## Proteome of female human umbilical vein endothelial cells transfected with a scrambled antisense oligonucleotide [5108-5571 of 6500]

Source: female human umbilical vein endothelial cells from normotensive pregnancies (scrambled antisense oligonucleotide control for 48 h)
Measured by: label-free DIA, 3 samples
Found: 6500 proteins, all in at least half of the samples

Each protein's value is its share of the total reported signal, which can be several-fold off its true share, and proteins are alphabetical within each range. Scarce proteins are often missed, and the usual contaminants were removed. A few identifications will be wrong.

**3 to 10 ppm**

| gene name | accession |
| --- | --- |
| ABL1 | P00519 |
| ACAD10 | Q6JQN1 |
| ACADS | P16219 |
| ACTR5 | Q9H9F9 |
| ADGRE5 | P48960 |
| ADGRG6 | Q86SQ4 |
| ADPRH | P54922 |
| AGA | P20933 |
| AGO3 | Q9H9G7 |
| AIFM2 | Q9BRQ8 |
| AKAP11 | Q9UKA4 |
| AKAP17A | Q02040 |
| AKAP9 | Q99996 |
| AKTIP | Q9H8T0 |
| ALDH5A1 | P51649 |
| ALG8 | Q9BVK2 |
| ALKBH3 | Q96Q83 |
| ALKBH5 | Q6P6C2 |
| ALKBH8 | Q96BT7 |
| AMZ2 | Q86W34 |
| ANGPTL2 | Q9UKU9 |
| ANKRD1 | Q15327 |
| ANKRD13A | Q8IZ07 |
| ANKRD16 | Q6P6B7 |
| ANKS1A | Q92625 |
| APOBEC3G | Q9HC16 |
| APPL2 | Q8NEU8 |
| APTX | Q7Z2E3 |
| ARB2A | Q8WUF8 |
| ARHGAP12 | Q8IWW6 |
| ARHGAP21 | Q5T5U3 |
| ARHGAP27 | Q6ZUM4 |
| ARHGEF12 | Q9NZN5 |
| ARHGEF17 | Q96PE2 |
| ARK2N | Q96B23 |
| ARL15 | Q9NXU5 |
| ARL6 | Q9H0F7 |
| ARL6IP4 | Q66PJ3 |
| ARMCX2 | Q7L311 |
| ARPIN | Q7Z6K5 |
| ART4 | Q93070 |
| ASF1B | Q9NVP2 |
| ATE1 | O95260 |
| ATF7 | P17544 |
| ATP11C | Q8NB49 |
| ATP8B1 | O43520 |
| B3GALNT1 | O75752 |
| BBS2 | Q9BXC9 |
| BCL2L12 | Q9HB09 |
| BLOC1S4 | Q9NUP1 |
| BLTP2 | Q14667 |
| BMPR2 | Q13873 |
| BORCS6 | Q96GS4 |
| BORCS7 | Q96B45 |
| BPTF | Q12830 |
| BTN2A1 | Q7KYR7 |
| BTN3A3 | O00478 |
| BUB1B | O60566 |
| C14orf119 | Q9NWQ9 |
| C15orf40 | Q8WUR7 |
| C1GALT1 | Q9NS00 |
| C2CD5 | Q86YS7 |
| C7orf25 | Q9BPX7 |
| C8orf82 | Q6P1X6 |
| CAPN7 | Q9Y6W3 |
| CASC3 | O15234 |
| CASP9 | P55211 |
| CAV2 | P51636 |
| CC2D1B | Q5T0F9 |
| CCDC51 | Q96ER9 |
| CCDC59 | Q9P031 |
| CCDC9 | Q9Y3X0 |
| CCM2 | Q9BSQ5 |
| CCNB1 | P14635 |
| CCNK | O75909 |
| CCNT2 | O60583 |
| CD274 | Q9NZQ7 |
| CD40 | P25942 |
| CDH11 | P55287 |
| CDK6 | Q00534 |
| CDR2L | Q86X02 |
| CENPC | Q03188 |
| CGNL1 | Q0VF96 |
| CHD3 | Q12873 |
| CHEK1 | O14757 |
| CHKA | P35790 |
| CHML | P26374 |
| CHST14 | Q8NCH0 |
| CKS2 | P33552 |
| CLASRP | Q8N2M8 |
| CMC4 | P56277 |
| COA7 | Q96BR5 |
| COL8A1 | P27658 |
| COQ8B | Q96D53 |
| CPEB4 | Q17RY0 |
| CRBN | Q96SW2 |
| CRTC3 | Q6UUV7 |
| CTCF | P49711 |
| CUL7 | Q14999 |
| CYBC1 | Q9BQA9 |
| DAPK1 | P53355 |
| DCP2 | Q8IU60 |
| DENND4A | Q7Z401 |
| DERPC | P0CG12 |
| DGCR8 | Q8WYQ5 |
| DGKZ | Q13574 |
| DHRS3 | O75911 |
| DHRS7B | Q6IAN0 |
| DHX33 | Q9H6R0 |
| DIAPH3 | Q9NSV4 |
| DLC1 | Q96QB1 |
| DNTTIP1 | Q9H147 |
| DPF2 | Q92785 |
| DVL2 | O14641 |
| EDIL3 | O43854 |
| EEF1AKMT4 | P0DPD7 |
| EHBP1 | Q8NDI1 |
| ELAPOR2 | A8MWY0 |
| ELP6 | Q0PNE2 |
| EMC3 | Q9P0I2 |
| EMC6 | Q9BV81 |
| ENTPD1 | P49961 |
| ENTR1 | Q96C92 |
| EP400 | Q96L91 |
| ERAL1 | O75616 |
| ERCC4 | Q92889 |
| ERF | P50548 |
| ERI3 | O43414 |
| ETNK1 | Q9HBU6 |
| EXT2 | Q93063 |
| F8A1 | P23610 |
| FAM210A | Q96ND0 |
| FAM222B | Q8WU58 |
| FAM234A | Q9H0X4 |
| FAM83D | Q9H4H8 |
| FANCD2 | Q9BXW9 |
| FARP1 | Q9Y4F1 |
| FDX2 | Q6P4F2 |
| FOSL2 | P15408 |
| FRMD6 | Q96NE9 |
| FRMD8 | Q9BZ67 |
| FRY | Q5TBA9 |
| FUCA1 | P04066 |
| FXN | Q16595 |
| FYN | P06241 |
| GALNS | P34059 |
| GALNT4 | Q8N4A0 |
| GATC | O43716 |
| GCAT | O75600 |
| GCC1 | Q96CN9 |
| GIMAP6 | Q6P9H5 |
| GINS3 | Q9BRX5 |
| GINS4 | Q9BRT9 |
| GLUL | P15104 |
| GNB1L | Q9BYB4 |
| GNG10 | P50151 |
| GNG11 | P61952 |
| GOLGA1 | Q92805 |
| GOLM2 | Q6P4E1 |
| GPATCH11 | Q8N954 |
| GRK5 | P34947 |
| GTF2H3 | Q13889 |
| GTPBP3 | Q969Y2 |
| GUF1 | Q8N442 |
| GXYLT1 | Q4G148 |
| HABP2 | Q14520 |
| HAUS1 | Q96CS2 |
| HAUS4 | Q9H6D7 |
| HAUS6 | Q7Z4H7 |
| HAX1 | O00165 |
| HDHD3 | Q9BSH5 |
| HEXIM1 | O94992 |
| HIF1AN | Q9NWT6 |
| HMG20A | Q9NP66 |
| HPS6 | Q86YV9 |
| HPSE | Q9Y251 |
| IBA57 | Q5T440 |
| ICA1 | Q05084 |
| IDUA | P35475 |
| IER3IP1 | Q9Y5U9 |
| IFT56 | A0AVF1 |
| IGFBP4 | P22692 |
| INIP | Q9NRY2 |
| INO80 | Q9ULG1 |
| INTS2 | Q9H0H0 |
| IQSEC1 | Q6DN90 |
| IRF9 | Q00978 |
| ISCA1 | Q9BUE6 |
| ISCA2 | Q86U28 |
| ISCU | Q9H1K1 |
| ISY1 | Q9ULR0 |
| ITPR1 | Q14643 |
| JAG2 | Q9Y219 |
| JCAD | Q9P266 |
| KCMF1 | Q9P0J7 |
| KCTD21 | Q4G0X4 |
| KDELR3 | O43731 |
| KIAA1143 | Q96AT1 |
| KIAA1191 | Q96A73 |
| KIAA2013 | Q8IYS2 |
| KIF22 | Q14807 |
| KIF2C | Q99661 |
| KIF3A | Q9Y496 |
| KIF3B | O15066 |
| KIFC1 | Q9BW19 |
| KIN | O60870 |
| KIRREL1 | Q96J84 |
| KLHDC3 | Q9BQ90 |
| KLHL18 | O94889 |
| KLHL26 | Q53HC5 |
| KLHL7 | Q8IXQ5 |
| L3MBTL3 | Q96JM7 |
| LAMC2 | Q13753 |
| LARP1B | Q659C4 |
| LMCD1 | Q9NZU5 |
| LNPK | Q9C0E8 |
| LRRC1 | Q9BTT6 |
| LSM14B | Q9BX40 |
| LYSMD2 | Q8IV50 |
| MALT1 | Q9UDY8 |
| MAN1A1 | P33908 |
| MAP3K4 | Q9Y6R4 |
| MARCHF5 | Q9NX47 |
| MARK3 | P27448 |
| MAX | P61244 |
| MBLAC2 | Q68D91 |
| MCM3AP | O60318 |
| MECP2 | P51608 |
| MED14 | O60244 |
| MED16 | Q9Y2X0 |
| MED20 | Q9H944 |
| MED29 | Q9NX70 |
| MEN1 | O00255 |
| MFF | Q9GZY8 |
| MFSD10 | Q14728 |
| Mgu | P10746 |
| MIEF1 | L0R8F8 |
| MITD1 | Q8WV92 |
| MOB3A | Q96BX8 |
| MOCS3 | O95396 |
| MRC2 | Q9UBG0 |
| MRGBP | Q9NV56 |
| MRTFB | Q9ULH7 |
| MSRB2 | Q9Y3D2 |
| MTCL1 | Q9Y4B5 |
| MTCL2 | O94964 |
| NAT14 | Q8WUY8 |
| NCAPD3 | P42695 |
| NDUFA3 | O95167 |
| NDUFB1 | O75438 |
| NDUFB3 | O43676 |
| NEIL2 | Q969S2 |
| NEK6 | Q9HC98 |
| NEU1 | Q99519 |
| NFIA | Q12857 |
| NFRKB | Q6P4R8 |
| NFXL1 | Q6ZNB6 |
| NME4 | O00746 |
| NME6 | O75414 |
| NOA1 | Q8NC60 |
| NOM1 | Q5C9Z4 |
| NOP53 | Q9NZM5 |
| NOPCHAP1 | Q8N5I9 |
| NPR1 | P16066 |
| NQO2 | P16083 |
| NRF1 | Q16656 |
| NSMCE4A | Q9NXX6 |
| NT5DC3 | Q86UY8 |
| NUBPL | Q8TB37 |
| NUFIP1 | Q9UHK0 |
| NVL | O15381 |
| NXT1 | Q9UKK6 |
| OARD1 | Q9Y530 |
| OGFOD3 | Q6PK18 |
| ORC4 | O43929 |
| ORMDL1 | Q9P0S3 |
| OSBPL5 | Q9H0X9 |
| OTUD7B | Q6GQQ9 |
| OXR1 | Q8N573 |
| PACS2 | Q86VP3 |
| PARD3 | Q8TEW0 |
| PARP2 | Q9UGN5 |
| PAXBP1 | Q9Y5B6 |
| PBRM1 | Q86U86 |
| PCIF1 | Q9H4Z3 |
| PCNT | O95613 |
| PDE2A | O00408 |
| PDE3A | Q14432 |
| PDLIM2 | Q96JY6 |
| PDXP | Q96GD0 |
| PDZD11 | Q5EBL8 |
| PEAR1 | Q5VY43 |
| PEX1 | O43933 |
| PEX3 | P56589 |
| PHACTR2 | O75167 |
| PHKA1 | P46020 |
| PHLDA2 | Q53GA4 |
| PI4K2B | Q8TCG2 |
| PIGU | Q9H490 |
| PLCB1 | Q9NQ66 |
| PLD2 | O14939 |
| PLEKHA1 | Q9HB21 |
| PLEKHA5 | Q9HAU0 |
| PLIN2 | Q99541 |
| PLSCR3 | Q9NRY6 |
| POLB | P06746 |
| POLR3D | P05423 |
| POMGNT1 | Q8WZA1 |
| PPIL2 | Q13356 |
| PPIP5K2 | O43314 |
| PRIM2 | P49643 |
| PRKAG2 | Q9UGJ0 |
| PROSER2 | Q86WR7 |
| PRPF18 | Q99633 |
| PRXL2C | Q7RTV5 |
| PSME3IP1 | Q9GZU8 |
| PTGS2 | P35354 |
| PTPMT1 | Q8WUK0 |
| PUM2 | Q8TB72 |
| PURA | Q00577 |
| PYROXD1 | Q8WU10 |
| RAB38 | P57729 |
| RAB3IP | Q96QF0 |
| RAD1 | O60671 |
| RAVER2 | Q9HCJ3 |
| RBIS | Q8N0T1 |
| RBM33 | Q96EV2 |
| RBMXL1 | Q96E39 |
| RBSN | Q9H1K0 |
| RCHY1 | Q96PM5 |
| RIN1 | Q13671 |
| RING1 | Q06587 |
| RMC1 | Q96DM3 |
| RNF220 | Q5VTB9 |
| RNF7 | Q9UBF6 |
| RNGTT | O60942 |
| RPRD2 | Q5VT52 |
| RSAD2 | Q8WXG1 |
| RSRC1 | Q96IZ7 |
| SAP30 | O75446 |
| SCAF1 | Q9H7N4 |
| SCAF11 | Q99590 |
| SCAF4 | O95104 |
| SEC11C | Q9BY50 |
| SECISBP2 | Q96T21 |
| SELE | P16581 |
| SELENOO | Q9BVL4 |
| SEMA4C | Q9C0C4 |
| SESN2 | P58004 |
| SESTD1 | Q86VW0 |
| SGF29 | Q96ES7 |
| SGSM3 | Q96HU1 |
| SH2B3 | Q9UQQ2 |
| SHARPIN | Q9H0F6 |
| SHCBP1 | Q8NEM2 |
| SHTN1 | A0MZ66 |
| SIN3B | O75182 |
| SIRPA | P78324 |
| SLBP | Q14493 |
| SLC25A19 | Q9HC21 |
| SLC25A32 | Q9H2D1 |
| SLC26A2 | P50443 |
| SLC30A5 | Q8TAD4 |
| SLC31A1 | O15431 |
| SLC38A1 | Q9H2H9 |
| SLC39A10 | Q9ULF5 |
| SLC44A2 | Q8IWA5 |
| SLMAP | Q14BN4 |
| SMARCD1 | Q96GM5 |
| SMG5 | Q9UPR3 |
| SMIM12 | Q96EX1 |
| SMPD1 | P17405 |
| SNIP1 | Q8TAD8 |
| SNUPN | O95149 |
| SNX15 | Q9NRS6 |
| SPHK2 | Q9NRA0 |
| SSH3 | Q8TE77 |
| ST3GAL1 | Q11201 |
| STAG2 | Q8N3U4 |
| STAT5A | P42229 |
| STK11 | Q15831 |
| STRADA | Q7RTN6 |
| STRBP | Q96SI9 |
| SUGP2 | Q8IX01 |
| SUMF1 | Q8NBK3 |
| SUSD5 | O60279 |
| SUZ12 | Q15022 |
| SVIP | Q8NHG7 |
| SYNRG | Q9UMZ2 |
| SZRD1 | Q7Z422 |
| TAF2 | Q6P1X5 |
| TAF6 | P49848 |
| TAF7 | Q15545 |
| TAF8 | Q7Z7C8 |
| TAOK2 | Q9UL54 |
| TARBP2 | Q15633 |
| TBC1D10B | Q4KMP7 |
| TBC1D2 | Q9BYX2 |
| TBC1D2B | Q9UPU7 |
| TBL1X | O60907 |
| TCEAL4 | Q96EI5 |
| TDG | Q13569 |
| TDRD3 | Q9H7E2 |
| TEX30 | Q5JUR7 |
| TFPI | P10646 |
| TGOLN2 | O43493 |
| TGS1 | Q96RS0 |
| THBD | P07204 |
| THEMIS2 | Q5TEJ8 |
| THTPA | Q9BU02 |
| TLR3 | O15455 |
| TM9SF1 | O15321 |
| TMEM181 | Q9P2C4 |
| TMEM259 | Q4ZIN3 |
| TMEM35A | Q53FP2 |
| TMEM41A | Q96HV5 |
| TMEM59 | Q9BXS4 |
| TMEM87B | Q96K49 |
| TNFAIP2 | Q03169 |
| TNFAIP8L1 | Q8WVP5 |
| TNRC6A | Q8NDV7 |
| TNS2 | Q63HR2 |
| TOMM5 | Q8N4H5 |
| TOP3B | O95985 |
| TOX4 | O94842 |
| TP53BP2 | Q13625 |
| TRAM1 | Q15629 |
| TRAPPC9 | Q96Q05 |
| TREX1 | Q9NSU2 |
| TRIM16 | O95361 |
| TRIM24 | O15164 |
| TRPM4 | Q8TD43 |
| TSC2 | P49815 |
| TSPAN13 | O95857 |
| TSPYL5 | Q86VY4 |
| TSR3 | Q9UJK0 |
| TTC17 | Q96AE7 |
| TTF2 | Q9UNY4 |
| TXNDC15 | Q96J42 |
| TXNL4B | Q9NX01 |
| TYW1 | Q9NV66 |
| UBE2J1 | Q9Y385 |
| UGCG | Q16739 |
| USP46 | P62068 |
| VARS2 | Q5ST30 |
| VCAM1 | P19320 |
| VEPH1 | Q14D04 |
| VKORC1L1 | Q8N0U8 |
| VPS13A | Q96RL7 |
| VTI1A | Q96AJ9 |
| WBP4 | O75554 |
| WDR89 | Q96FK6 |
| XPNPEP3 | Q9NQH7 |
| XYLB | O75191 |
| YIPF6 | Q96EC8 |
| ZBTB7A | O95365 |
| ZC3H13 | Q5T200 |
| ZER1 | Q7Z7L7 |
| ZFP91 | Q96JP5 |
| ZNF593 | O00488 |
| ZNF787 | Q6DD87 |
| ZNF830 | Q96NB3 |
| ZNHIT6 | Q9NWK9 |
| ZYG11B | Q9C0D3 |